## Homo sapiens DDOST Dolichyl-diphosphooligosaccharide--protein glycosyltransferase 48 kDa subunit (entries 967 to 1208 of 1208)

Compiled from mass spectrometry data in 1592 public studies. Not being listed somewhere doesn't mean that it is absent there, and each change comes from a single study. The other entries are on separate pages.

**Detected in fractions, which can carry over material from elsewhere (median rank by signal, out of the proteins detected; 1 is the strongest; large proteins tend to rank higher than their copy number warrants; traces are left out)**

* U2OS cells, mitochondria; #260 of 2100 (1 study)
* lung, insoluble fraction; #220 of 1400 (1 study)
* SUP-B15 cells, cell surface; #280 of 2300 (1 study)
* TOM-1 cells, cell surface; #280 of 2300 (1 study)
* Huh7 cells, cytoplasm; #440 of 5700 (1 study)
* HEK293T cells, FUS droplets; #290 of 2400 (1 study)
* KG-1a cells, SMA-resistant membranes; #300 of 2700 (1 study)
* ARPE-19 cells, late endosomes; #290 of 2400 (1 study)
* B-ALL cell lines, cell surface; #160 of 750 (1 study)
* NBL-S cells, plasma membrane; #420 of 4800 (1 study)
* adipocytes, mitochondria; #270 of 2000 (1 study)
* KBM-7 cells, chromatin; #350 of 3200 (1 study)
* vascular smooth muscle cells, extracellular vesicles; #380 of 3900 (1 study)
* HEK293T cells, gel filtration complex fractions; #240 of 1500 (1 study)
* kidney organoids, extracellular matrix; #370 of 3500 (1 study)
* 16HBE14o- cells, microvesicles; #400 of 3800 (1 study)
* EBV B lymphoblastoid cells, cell surface; #340 of 2700 (1 study)
* brain microvessels, microvessels; #260 of 1600 (1 study)
* U2OS cells, nucleus; #310 of 2300 (2 studies, 240 to 390)
* HEK293 cells, polysome fractions 9-10; #350 of 2900 (1 study)
* blood plasma, extracellular vesicles; #340 of 2700 (2 studies, 150 to 530)
* HL-60 cells, SMA-resistant membranes; #240 of 1400 (1 study)
* Jurkat cells, nucleus; #300 of 1900 (1 study)
* umbilical vein endothelial cells, mitochondria (Homo sapiens with Acinetobacter baumannii); #340 of 2600 (1 study)
* HUVEC, extracellular matrix deposit; #290 of 1700 (1 study)
* plasma cells, cell surface; #420 of 3500 (1 study)
* fetal cortex cerebroids, insoluble extracellular matrix fraction; #350 of 2500 (1 study)
* retina, RIPA buffer extract; #480 of 4600 (1 study)
* foreskin fibroblasts, nucleus; #480 of 4500 (1 study)
* Huh7 cells, polysomes; #230 of 990 (1 study)
* MIA PaCa-2 cells, membranes; #340 of 2300 (1 study)
* MDS-L cells, nucleus; #360 of 2400 (1 study)
* MOLM-13 cells, mitochondria; #330 of 2100 (1 study)
* NCI-H358 cells in decellularized lung scaffold, extracellular matrix extract (Homo sapiens with Rattus norvegicus); #400 of 3000 (1 study)
* HEK293F cells, nucleus; #520 of 5100 (1 study)
* Huh7 cells, polysomes (Homo sapiens with Zika virus); #230 of 960 (1 study)
* RT4 cells, amyloid fraction; #270 of 1300 (1 study)
* Huh7 cells, polysomes (Homo sapiens with Dengue virus); #220 of 880 (1 study)
* iPSC-derived motor neurons, synaptosomes; #440 of 3300 (1 study)
* BJ fibroblasts, protein aggregates; #290 of 1500 (1 study)
* RS4;11 cells, cell surface; #390 of 2600 (1 study)
* PC-3 cells, extracellular vesicles; #460 of 3600 (1 study)
* U2OS cells, chromatin; #470 of 3600 (2 studies, 400 to 530)
* HEK293 cells, soluble fraction; #520 of 4300 (1 study)
* SEM cells, cell surface; #390 of 2400 (1 study)
* MCF7 cells, extracellular vesicles; #240 of 940 (1 study)
* ascites, extracellular vesicles; #430 of 2900 (1 study)
* K562 cells, NP-40-soluble fraction; #600 of 5400 (1 study)
* SiHa cells, cytoplasm; #380 of 2200 (1 study)
* MDA-MB-231 cells, nucleus; #560 of 4600 (1 study)
* substantia nigra pars compacta, neuromelanin granules; #280 of 1200 (1 study)
* HEK293 cells, chromatin; #560 of 4500 (1 study)
* HCT116 cells, cytoplasm; #430 of 2700 (1 study)
* REH cells, cell surface; #400 of 2300 (1 study)
* cerebral cortex, microvessels; #650 of 6100 (1 study)
* MDA-MB-231 cells, extracellular vesicles; #380 of 2000 (1 study)
* bronchial epithelial cells, mucus; #550 of 4000 (1 study)
* Huh7 cells, polysomes (Homo sapiens with Poliovirus); #280 of 990 (1 study)
* HIPEC cells, extracellular vesicles (Homo sapiens with Human betaherpesvirus 5); #420 of 2300 (1 study)
* SH-SY5Y cells, mitochondria; #480 of 3000 (1 study)
* A549 cells, nucleus; #350 of 1500 (1 study)
* N/TERT keratinocytes, cell surface; #490 of 2800 (1 study)
* BEL-1 cells, cell surface; #450 of 2300 (1 study)
* C-33 A cells, cytoplasm; #460 of 2300 (1 study)
* lung, soluble fraction; #450 of 2300 (1 study)
* K562 cells, mitochondria; #540 of 3100 (1 study)
* KE-37 cells, centrosomes; #540 of 3000 (1 study)
* OVCAR-8 cells, cell surface; #360 of 1300 (1 study)
* trophectoderm stem cells, extracellular vesicles; #470 of 2300 (1 study)
* U2OS cells, microtubule-enriched residue; #530 of 2800 (1 study)
* fibroblasts, organelles; #810 of 6700 (1 study)
* RPE1 cells, chromatin; #690 of 4600 (1 study)
* HEK293 cells, nucleoplasm; #630 of 3700 (2 studies, 540 to 710)
* iPSC-derived cortical neurons, insoluble fraction; #600 of 3200 (1 study)
* ARPE-19 cells, early endosomes; #540 of 2600 (1 study)
* substantia nigra, neuromelanin granules; #450 of 1800 (1 study)
* pancreatic cancer cell lines, cell surface; #630 of 3600 (1 study)
* HEK293F cells, sucrose cushion pellet; #480 of 2000 (1 study)
* appendix, lysosome-enriched fraction; #500 of 2100 (1 study)
* apoptotic bodies, extracellular vesicles; #510 of 2200 (1 study)
* naive pluripotent stem cells, chromatin; #810 of 5600 (1 study)
* fibroblasts, organelles (Homo sapiens with Murine respirovirus); #900 of 6700 (1 study)
* T47D cells, mitochondria; #500 of 2100 (1 study)
* MDA-MB-231 cells, membranes; #730 of 4300 (1 study)
* colorectal cancer organoids, culture medium; #680 of 3700 (1 study)
* ARH-77 cells, cell surface; #580 of 2500 (1 study)
* HIPEC cells, extracellular vesicles; #550 of 2200 (1 study)
* SU-DHL-5 cells, chromatin; #690 of 3400 (1 study)
* 16HBE14o- cells, microvesicles (Homo sapiens with Mycobacteroides abscessus); #820 of 4500 (1 study)
* MDA-MB-231 cells, mitochondria; #560 of 2100 (1 study)
* MOLM-14 cells, extracellular vesicles; #670 of 2800 (1 study)
* nasal epithelial cells, mucus; #860 of 4000 (1 study)
* liver, RIPA-soluble fraction; #660 of 2200 (1 study)
* fibroblasts, nucleus (Homo sapiens with Murine respirovirus); #1100 of 6600 (1 study)
* Huh7 cells, nucleus; #940 of 4200 (1 study)
* H1299 cells, nuclear inclusions; #840 of 3300 (1 study)
* fetal cortex cerebroids, cellular CHAPS-soluble fraction; #770 of 2700 (1 study)
* angular gyrus, Sarkosyl-soluble fraction; #940 of 4000 (1 study)
* HEK293 cells, Sarkosyl-soluble fraction; #870 of 3300 (1 study)
* fibroblasts, nucleus; #1200 of 6600 (1 study)
* HBEC34-KT cells, culture medium; #1200 of 5000 (1 study)
* Jurkat cells, extracellular vesicles; #1100 of 4600 (1 study)
* iPSC-derived astrocytes, extracellular vesicles (Homo sapiens with JC polyomavirus); #1000 of 3600 (1 study)
* LNCaP cells, extracellular vesicles; #1100 of 3800 (1 study)
* HEK293T cells, extracellular vesicles; #1200 of 4200 (1 study)

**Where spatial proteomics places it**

* endoplasmic reticulum; U2OS cells, Flp-In 293 cells, MRC-5 cells, fibroblasts, HFFF2 cells, HEK293 cells, SGBS adipocytes, THP-1 cells, iNeurons, CFBE41o- cells, A549 cells

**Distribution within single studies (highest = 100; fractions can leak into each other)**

* HBMEC/ciB cells crude membranes 100, hCMEC/D3 cells crude membranes 79, HBMEC/ciB cells plasma membrane 57, hCMEC/D3 cells plasma membrane 49
* hepatocytes 100, hepatic stellate cells 47, Kupffer cells 27, liver sinusoidal endothelial cells 27
* BV-173 cells cell surface 100, SUP-B15 cells cell surface 58, TOM-1 cells cell surface 58, SEM cells cell surface 36, down to KOPN-8 cells cell surface 8
* HL-60 cells 100, ME-1 cells 77, THP-1 cells 71, Mono-Mac-6 cells 66, down to RS4;11 cells 23
* SK-MEL-3 cells 100, RPMI-7951 cells 98, SH-4 cells 60, G-361 cells 57, down to A375 cells 36
* SU.86.86 cells 100, TT cells 75, KYSE-270 cells 49, COR-L24 cells 41
* fractions of trophectoderm stem cells: nanovesicles 100, whole 46, extracellular vesicles 24
* stromal vascular fraction 100, adipocytes 46, white adipose tissue 41
* PLC/PRF/5 cells 100, SNU-387 cells 92, HepG2 cells 91, HuH-6 cells 85, down to PH5CH hepatocytes 37
* AsPC-1 cells 100, PANC-1 cells 77, SW1990 cells 61, Panc 10.05 cells 61, down to MIA PaCa-2 cells 29
* PLC/PRF/5 cells 100, SNU-387 cells 92, HepG2 cells 91, Huh-6 cells 86, down to PH5CM-LTb1 cells 34
* SH-SY5Y cells 100, NBL-S cells 53, NLF cells 47
* KURAMOCHI cells 100, JHOC-5 cells 84, IGROV1 cells 69, CaOV3 cells 63, down to OVSAHO cells 45
* BT-549 cells 100, MCF10A cells 96, MDA-MB-231 cells 49
* fractions of HEK293T cells: REEP5-positive ER membrane vesicles 100, microsomes 10, whole 3
* fractions of HEK293T cells: SEC61b-positive ER membrane vesicles 100, microsomes 18, whole 7
* fractions of MDA-MB-231 cells: motile vesicles 100, large extracellular vesicles 62, blebbisomes 48, small extracellular vesicles 2

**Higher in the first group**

* human 1BR3-hTERT immortalized fibroblasts; 6 Gy irradiation (48 h) vs untreated, in PBRM1 knockout cells: 1.3-fold (n=2)
* human A549 lung carcinoma cells (lysate); actinomycin D + nutlin-3a vs untreated: 1.5-fold (n=3)
* primary B cells isolated from human peripheral blood and cultured; EBV infection (14 days) vs uninfected: 1.7-fold (n=3)
* primary B cells isolated from human peripheral blood and cultured; EBV infection (28 days) vs uninfected: 1.6-fold (n=3)
* sorted CD14++CD16- classical blood monocytes of adults; ARDS vs healthy control: 1.9-fold (n=4)
* human bone marrow-derived mesenchymal stromal cells expanded in culture; adipogenic differentiation (14 days) vs undifferentiated: 1.9-fold (n=5)
* extracellular vesicles released by primary human brain microvascular endothelial cells grown in culture; 50 µM morphine (24 h) vs untreated: 1.9-fold (n=3)
* extracellular vesicles released by primary human brain microvascular endothelial cells grown in culture; 100 µM morphine (24 h) vs untreated: 2.1-fold (n=3)
* brain microvessels isolated from post-mortem human cortex; development group (neonates and infants) vs children and adults: 1.7-fold (n=10)
* extracellular vesicles isolated from the interstitium of human colon tissue; colon tumour vs non-tumour mucosa: 1.8-fold (n=10)
* colon mucosa from surgical resections of humans; inflamed Crohn's disease vs non-IBD control: 1.6-fold (n=8)
* cultured human cells; STM METTL3 inhibitor vs DMSO: 1.3-fold (n=4)
* esophageal biopsies from humans; Barrett's esophagus vs normal esophagus: 3.2-fold (n=5)
* human HEK293T cells; MG132 vs DMSO in complete medium: 3.2-fold (n=4)
* human HEK293T cells; MG132 vs DMSO in cysteine-free medium: 2.1-fold (n=4)
* human HFFF-TERT fibroblasts, cell-surface glycoprotein enrichment; vaccinia virus infection (18 h) vs mock: 1.8-fold (n=2)
* human HT-1080 fibrosarcoma cells; RSL3 vs vehicle (DMSO): 1.5-fold (n=3)
* human Huh7 hepatoma cells; MERS-CoV infection (24 h) vs mock: 1.3-fold (n=3)
* induced hepatocytes differentiated from human iPSCs in culture vs human induced pluripotent stem cells; induced hepatocytes vs iPSCs, both control: 1.6-fold (n=5)
* H9 human embryonic stem cells differentiating into induced neurons by NGN2 induction; day 1 vs day 0 of neuronal differentiation: 1.5-fold (n=2)
* H9 human embryonic stem cells differentiating into induced neurons by NGN2 induction; day 2 vs day 0 of neuronal differentiation: 1.7-fold (n=2)
* H9 human embryonic stem cells differentiating into induced neurons by NGN2 induction; day 8 vs day 0 of neuronal differentiation: 1.6-fold (n=2)
* H9 human embryonic stem cells differentiating into induced neurons by NGN2 induction; day 10 vs day 0 of neuronal differentiation: 1.6-fold (n=2); this study has 4 more such comparisons
* small extracellular vesicles from the supernatant of human iPSC-derived astrocytes; JC polyomavirus infection (day 28) vs mock infection: 1.9-fold (n=4)
* small extracellular vesicles from the supernatant of human iPSC-derived astrocytes; TNFα and IL-1β stimulation (14 days) vs unstimulated: 2.1-fold (n=5)
* human iPSC-derived cardiomyocytes; day 60 vs day 5 of maturation, cTnC D65A mutant: 2-fold (n=3)
* human induced pluripotent stem cells differentiated into keratinocytes in culture; day 17 of differentiation vs day 0: 1.8-fold (n=5)
* human Ff-I01 iPSCs differentiated into hepatocyte-like cells in 2D culture; day 4 of differentiation vs day 0 iPSCs: 2.8-fold (n=2)
* human Ff-I01 iPSCs differentiated into hepatocyte-like cells in 2D culture; day 7 of differentiation vs day 0 iPSCs: 3-fold (n=3)
* human Ff-I01 iPSCs differentiated into hepatocyte-like cells in 2D culture; day 9 of differentiation vs day 0 iPSCs: 2.5-fold (n=3)
* human Ff-I01 iPSCs differentiated into hepatocyte-like cells in 2D culture; day 11 of differentiation vs day 0 iPSCs: 3.3-fold (n=3); this study has 3 more such comparisons
* formalin-fixed paraffin-embedded kidney transplant biopsies from patients; polyomavirus BK nephropathy vs stable graft function control: 2.3-fold (n=5, technical repeats)
* formalin-fixed paraffin-embedded kidney explant tissue from humans; diabetic kidney disease vs non-diseased kidney: 1.7-fold (n=5)
* immortalized human KM155C25 skeletal muscle satellite cells; differentiation day 4 (96 h) vs proliferating myoblasts (day -1): 1.3-fold (n=3)
* fresh-frozen tumour tissue from patients with liver or bile duct cancers; hepatocellular carcinoma vs intrahepatic cholangiocarcinoma on normal liver: 1.8-fold (n=6)
* human LNCaP cells; compound T (48 h) vs DMSO: 1.6-fold (n=3)
* airway cells laser-microdissected from human lung tissue sections; fibrotic honeycomb airways vs non-fibrotic control airways: 1.7-fold (n=6)
* human MCF10A cells; TGF-β1 (10 days) vs untreated: 1.3-fold (n=2)
* human MDA-MB-231 breast cancer cells; palbociclib (7 days) vs DMSO, in serum-containing medium: 1.4-fold (n=2)
* human MDA-MB-231 breast cancer cells; palbociclib (7 days) vs DMSO, serum-free medium for the last 24 h: 1.4-fold (n=3)
* mitochondria isolated from human MOLM-13 Cas9-expressing leukemia cells; COX4I1 sgRNA vs control sgRNA: 1.3-fold (n=3)
* human PaTu-8988T pancreatic cancer cells; 5 uM brequinar (24 h) vs DMSO: 1.3-fold (n=3)
* in vitro differentiated human SGBS adipocytes; 10 µM TBBPA vs DMSO (8 days): 1.8-fold (n=4)
* skin biopsies of human volunteers and psoriasis patients; psoriatic lesional skin vs healthy skin: 2.4-fold (n=5)
* skin biopsies of human volunteers and psoriasis patients; lesional vs normally looking skin of psoriasis patients: 2.6-fold (n=5)
* patient-derived SU-DIPGXIII diffuse midline glioma cells; FB23-2 (8 µM, 24 h) vs DMSO: 2.2-fold (n=3)
* human SW620 colorectal cancer cells; oxaliplatin vs untreated, both with OGT knockdown: 1.7-fold (n=3)
* human THP-1 cells; Semliki Forest virus infection vs mock: 1.5-fold (n=4)
* PMA-differentiated human THP-1 macrophages vs human THP-1 cells; PMA-differentiated M0 macrophages vs undifferentiated THP-1 monocytes: 1.7-fold (n=3)
* human U937 promonocytic cells; DON vs untreated: 1.6-fold (n=3)
* human U937 promonocytic cells; DON plus prostratin vs untreated: 1.7-fold (n=3)

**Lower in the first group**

* human acute myeloid leukaemia cells; TGS1 knockdown vs control shRNA: 1.7-fold (n=3)
* primary human brain astrocytes cultured from healthy cortical tissue; SARS-CoV-2 infection vs mock: 1.3-fold (n=3)
* primary human brain astrocytes cultured from healthy cortical tissue; HIV-1 and SARS-CoV-2 co-infection vs mock: 1.4-fold (n=3)
* engineered cardiac microtissues from human embryonic stem cell-derived cardiomyocytes and fibroblasts; hESC-macrophage engraftment vs no macrophages, day 3: 1.6-fold (n=7)
* human cerebral organoids derived from stem cells; day 43 vs day 0 of differentiation: 1.4-fold (n=4)
* human cerebral organoids derived from stem cells; day 70 vs day 0 of differentiation: 1.6-fold (n=4)
* human cerebral organoids derived from stem cells; day 120 vs day 0 of differentiation: 1.7-fold (n=4)
* microdissected parenchymal regions of pancreas from pancreatic ductal adenocarcinoma patients; neoplastic parenchyma vs histologically healthy acinar parenchyma: 2.2-fold (n=9)
* urea-soluble insoluble fraction of human HEK293 cells transfected with huntingtin exon 1 constructs; Httex1 72Q vs Httex1 16Q: 2-fold (n=3)
* urea-soluble insoluble fraction of human HEK293 cells transfected with huntingtin exon 1 constructs; Httex1 72Q-GFP vs GFP alone: 2.4-fold (n=3)
* CD34-positive hematopoietic stem cells from mobilized peripheral blood of healthy donors, expanded in vitro; 14 days on 2D polystyrene vs day 0: 1.6-fold (n=4)
* human HT-29 colorectal adenocarcinoma cells; 25 µM mitragynine (24 h) vs DMSO vehicle: 2.2-fold (n=5)
* human HT-29 colorectal adenocarcinoma cells; 50 µM mitragynine (24 h) vs DMSO vehicle: 1.9-fold (n=5)
* human hiPSC-derived Ngn2-induced neurons vs human hiPSCs; Ngn2-induced neurons (18 days) vs hiPSCs: 2-fold (n=2)
* human iPSC-derived NGN2-induced glial-free excitatory neurons (igNeurons) differentiated from iPSCs; day 40 neurons vs undifferentiated iPSCs: 1.9-fold (n=3)
* human KOLF2.1J iPSCs differentiated into neurons in culture; day 28 of neuronal differentiation vs undifferentiated iPSCs: 2.1-fold (n=5)
* human K029A melanoma cells; chronic BRAF-inhibitor resistant vs parental, both DMSO-treated: 1.3-fold (n=3)
* human MCF-7 breast cancer cells; 3T3-L1A-derived extracellular vesicles (2 µg/ml, 48 h) vs untreated: 1.6-fold (n=9)
* human MDA-MB-231 breast cancer cells vs human MCF-10A breast epithelial cells; MDA-MB-231 triple-negative breast cancer cells vs non-tumorigenic MCF-10A cells: 1.8-fold (n=9)
* formalin-fixed paraffin-embedded pancreas tissue from people; acinar cell carcinoma vs normal: 2-fold (n=9)
* formalin-fixed paraffin-embedded pancreas tissue from people; pancreatoblastoma vs normal: 2.9-fold (n=9)
* formalin-fixed paraffin-embedded pancreas tissue from people; pancreatic ductal adenocarcinoma vs normal: 3.2-fold (n=9)
* human SH-SY5Y neuroblastoma cells; differentiated vs undifferentiated, wild type: 1.5-fold (n=3)
* human SKOV3-IP1 ovarian cancer cells; 500 nM decitabine vs untreated: 2.1-fold (n=3)
* sonicate fluid from arthroplasty components removed at revision surgery from people; periprosthetic joint infection vs non-infectious arthroplasty failure: 1.7-fold (n=24)
* human SUM159 breast cancer cells; MZ1-resistant vs parental: 1.9-fold (n=4)
* tissue-engineered human veins; reconditioning with whole blood vs decellularized: 1.6-fold (n=15)
* decalcified lumbar vertebral cancellous bone from human cadavers; osteoblastic vs osteolytic prostate cancer bone metastasis: 1.5-fold (n=14)

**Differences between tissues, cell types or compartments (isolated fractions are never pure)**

* Homo sapiens extracellular vesicles; adipocyte-fraction EVs vs stromal vascular fraction EVs: 4.3-fold higher (n=11)
* Homo sapiens; primary adipocytes vs stromal vascular fraction: 1.9-fold lower (n=7)
* extracellular vesicles isolated by density gradient from postmortem brain tissue of individuals with Alzheimer's disease; density fraction 4 (endo-lysosomal-enriched EVs) vs fraction 1 (plasma membrane-enriched EVs): 1.8-fold higher (n=8)
* extracellular vesicles isolated by density gradient from postmortem brain tissue of individuals with Alzheimer's disease; density fraction 7 (mitochondria-enriched EVs) vs fraction 4 (endo-lysosomal-enriched EVs): 2.3-fold higher (n=8)
* extracellular vesicles isolated by density gradient from postmortem brain tissue of individuals with Alzheimer's disease; density fraction 8 vs fraction 1: 1.8-fold higher (n=5)
* Homo sapiens; cancer-associated fibroblasts vs cancer cell lines: 1.5-fold higher (n=3)
* FACS-sorted T cell populations from peripheral blood of healthy adult volunteers; MAIT cells vs non-MAIT CD8+ T cells: 2.4-fold higher (n=3)
* Homo sapiens CD4+ T cells; membrane/organelle fraction vs cytosol, resting cells: 3.7-fold higher (n=3)
* cortical brain tissue of healthy adult humans; isolated cerebral vessels vs bulk cortical tissue: 5.8-fold higher (n=4)
* Homo sapiens cultured cells; nucleus vs cytoplasm in mock-infected cells: 1.6-fold lower (n=4)
* Homo sapiens; embryonic stem cells vs foreskin fibroblasts: 1.7-fold lower (n=3)
* Homo sapiens; fibroblasts vs embryonic stem cells: 1.9-fold higher (n=3)
* Homo sapiens; fibroblasts vs iPSCs: 1.5-fold higher (n=3)
* Homo sapiens foreskin fibroblasts; nuclear vs cytoplasmic fraction, mock-infected: 1.6-fold lower (n=3)
* Homo sapiens HBMEC/ciB cells; plasma membrane vs crude membrane in HBMEC/ciB cells: 1.8-fold lower (n=3)
* Homo sapiens hCMEC/D3 cells; plasma membrane vs crude membrane in hCMEC/D3 cells: 1.6-fold lower (n=3)
* human HEK293T cells expressing cleavable epitope-tagged REEP5; microsomes vs cell lysate: 3.3-fold higher (n=3)
* human HEK293T cells expressing cleavable epitope-tagged SEC61b; microsomes vs cell lysate: 2.1-fold higher (n=3)
* Homo sapiens; hepatic stellate cells vs hepatocytes: 1.8-fold lower (n=3)
* Homo sapiens; HepG2 cells vs PH5CH hepatocytes: 2.5-fold higher (n=3)
* Homo sapiens; Huh-7 Lunet hepatoma cells vs HEK293 cells: 2.1-fold higher (n=4)
* Homo sapiens iPSC-derived cortical neurons; neurites vs somata, wild-type ZNF804A: 1.6-fold lower (n=5)
* Homo sapiens; KURAMOCHI vs OVSAHO cells: 2.2-fold higher (n=6)
* Homo sapiens; KURAMOCHI vs NIHOVCAR3 cells: 1.7-fold higher (n=6)
* Homo sapiens; KURAMOCHI vs CAOV3 cells: 1.6-fold higher (n=6)
* Homo sapiens; liver sinusoidal endothelial cells vs hepatocytes: 3.7-fold lower (n=3)
* Homo sapiens; low-density vs normal-density neutrophils, both after surgery: 2.5-fold higher (n=4)
* laser-microdissected formalin-fixed paraffin-embedded lung sections from people with idiopathic pulmonary fibrosis; blood vessels vs alveoli: 1.8-fold lower (n=3)
* extracellular vesicles from human MDA-MB-231 breast cancer cells; MoVes vs small EVs: 59-fold higher (n=3)
* Homo sapiens; monocytes vs CD8+ T cells: 2.8-fold higher (n=4)
* human neural stem cells; nucleus vs cytosol: 1.8-fold higher (n=4)
* Homo sapiens; hSYN1::dTomato+ neurons vs SOX2::EGFP+ progenitors at day 40: 1.4-fold lower (n=3)
* Homo sapiens; islets vs exocrine tissue, non-pregnant: 2.4-fold lower (n=6)
* Homo sapiens; PC3 vs 22RV1 cells, both vehicle controls in full medium: 2.8-fold higher (n=2)
* human SW480 colorectal cancer cells; small extracellular vesicles vs cell lysate: 11-fold lower (n=3)
* human SW480 colorectal cancer cells; large extracellular vesicles vs cell lysate: 5.5-fold lower (n=3)
* human SW620 colorectal cancer cells; small extracellular vesicles vs cell lysate: 18-fold lower (n=3)
* human SW620 colorectal cancer cells; large extracellular vesicles vs cell lysate: 2.4-fold lower (n=3)
* Homo sapiens trophectoderm stem cells; extracellular vesicles vs whole cell lysate: 1.8-fold lower (n=6)
* Homo sapiens; whole adipose tissue vs stromal vascular fraction: 2.1-fold lower (n=7)